Title: Homo sapiens KRT23 (Keratin, type I cytoskeletal 23)

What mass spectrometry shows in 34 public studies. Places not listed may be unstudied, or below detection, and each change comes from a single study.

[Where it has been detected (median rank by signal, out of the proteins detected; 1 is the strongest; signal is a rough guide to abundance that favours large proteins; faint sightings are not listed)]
stratum corneum	rank 32 of 3500 (1 study)
skin epidermis	rank 62 of 240 (1 study)
epidermis	rank 160 of 820 (4 studies, 51 to 380)
organotypic epidermis	rank 490 of 6700 (1 study)
skin	rank 450 of 2900 (7 studies, 64 to 2500)
hair shaft	rank 270 of 440 (1 study)
sweat	rank 410 of 920 (2 studies, 390 to 420)
skin organoid epidermis	rank 1100 of 7100 (1 study)
SiHa cells	rank 570 of 1400 (1 study)
skin dermal-epidermal junction	rank 540 of 920 (1 study)
epidermis of skin equivalent	rank 1100 of 3700 (1 study)
tonsil	rank 850 of 2200 (1 study)
sputum	rank 1100 of 1900 (2 studies, 870 to 1200)
dental plaque (microbial community with Homo sapiens)	rank 1500 of 2500 (1 study)
melanoma	rank 2600 of 6100 (2 studies, 2300 to 2800)
skin tumor	rank 3300 of 6500 (1 study)
head and neck squamous cell carcinoma tumor	rank 4300 of 9200 (1 study)
N/TERT-1 keratinocytes	rank 4500 of 6900 (1 study)

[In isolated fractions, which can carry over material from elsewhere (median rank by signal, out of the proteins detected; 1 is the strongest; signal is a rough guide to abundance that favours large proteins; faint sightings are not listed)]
skin, soluble ECM extract	rank 110 of 700 (1 study)
skin, amyloid fibril extract	rank 210 of 1900 (1 study)

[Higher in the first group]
day 17 of differentiation vs day 0 [human induced pluripotent stem cells differentiated into keratinocytes in culture]: 25-fold (n=5)
abrocitinib 4 weeks vs before treatment, lesional skin [skin tape strips from adults with moderate-to-severe atopic dermatitis, abrocitinib arm]: 2.1-fold (n=11)

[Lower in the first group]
UVA irradiation (7 days) vs unirradiated [primary normal human epidermal keratinocytes (NHEK) expanded in culture]: quantified only in control 7 d (n=3)
lesional psoriasis skin vs healthy control skin [laser-microdissected inner epidermis (excluding stratum corneum) of human skin biopsies]: 1.6-fold (n=8)
passage 0 vs day 17 of differentiation [human induced pluripotent stem cells differentiated into keratinocytes in culture]: 14-fold (n=5)

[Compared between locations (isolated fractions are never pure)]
cultured fibroblasts vs cultured keratinocytes [Homo sapiens]: quantified only in keratinocytes (n=5)